Proteome response of human foreskin fibroblasts to 1 µM niclosamide

Human foreskin fibroblasts were treated for 18 h with 1 µM niclosamide or with the matching DMSO vehicle, and whole-cell lysates were compared by label-free mass spectrometry. Niclosamide is an anthelmintic drug that acts as a protonophore: it uncouples mitochondria and dissipates the acidity of endosomes, lysosomes and the Golgi. It was profiled here alongside salinomycin, an ionophore with broad antiviral activity, to compare their effects on host cells.

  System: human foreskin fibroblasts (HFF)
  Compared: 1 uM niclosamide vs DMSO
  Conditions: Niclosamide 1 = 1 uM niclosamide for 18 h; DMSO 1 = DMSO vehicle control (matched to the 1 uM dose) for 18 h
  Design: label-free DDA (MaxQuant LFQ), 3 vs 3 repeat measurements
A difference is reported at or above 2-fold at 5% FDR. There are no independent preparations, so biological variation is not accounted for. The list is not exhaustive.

Of 2416 proteins tested, 16 were higher and 14 lower in “Niclosamide 1” than in “DMSO 1”.

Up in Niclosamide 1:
MMP2: 8.5×, 3/3 agree, q=0.0003; IGFBP7: 3.6×, 3/3 agree, q=0.002; SERPINE1: 3.5×, 3/3 agree, q=0.0009; CCN2: 3×, 3/3 agree, q=0.0001; NDUFA13: 2.9×, 3/3 agree, q=0.03; LUM: 2.7×, 3/3 agree, q=0.001; BGN: 2.6×, 3/3 agree, q=0.004; LDLR: 2.5×, 3/3 agree, q=0.008; COX6A1: 2.4×, 3/3 agree, q=0.02; CCN1: 2.4×, 3/3 agree, q=0.001; THBS1: 2.3×, 3/3 agree, q=2e-05; PDXDC1: 2.2×, 3/3 agree, q=0.02; LOX: 2.2×, 3/3 agree, q=0.009; SPARC: 2.2×, 3/3 agree, q=0.0002; COL4A2: 2.1×, 3/3 agree, q=0.02; SQSTM1: 2.1×, 3/3 agree, q=0.0009.

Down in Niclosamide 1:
NUCB1: 11×, 3/3 agree, q=8e-06; NUCB2: 9.6×, 2/2 agree, q=0.002; ALDOC: 3.3×, 3/3 agree, q=0.005; CALU: 3.2×, 3/3 agree, q=2e-05; TMED10: 3.1×, 3/3 agree, q=9e-05; TM9SF2: 3.1×, 3/3 agree, q=0.0007; TICAM2/TMED7: 3.1×, 2/2 agree, q=0.001; GOLIM4: 3×, 3/3 agree, q=0.0009; ERAP1: 2.9×, 2/2 agree, q=0.007; LRPAP1: 2.7×, 3/3 agree, q=0.0009; LMAN2: 2.2×, 3/3 agree, q=0.007.
PPIB: 2.1×, 3/3 agree, q=9e-05; AMDHD2: 2.1×, 2/2 agree, q=0.02; GLG1: 2×, 2/2 agree, q=0.01.

A subset of ER- and Golgi-resident proteins falls, most strongly nucleobindin-1 and -2, together with calumenin, PPIB, TMED10, LMAN2 and GOLIM4, which fits disturbed pH-dependent retention in the early secretory pathway. Secreted and matrix proteins such as MMP2, SERPINE1, CCN2, lumican, biglycan and thrombospondin-1 rise. Each condition is a single culture measured repeatedly, so well-to-well variation is not captured, although the same pattern is seen at the higher niclosamide dose and with salinomycin.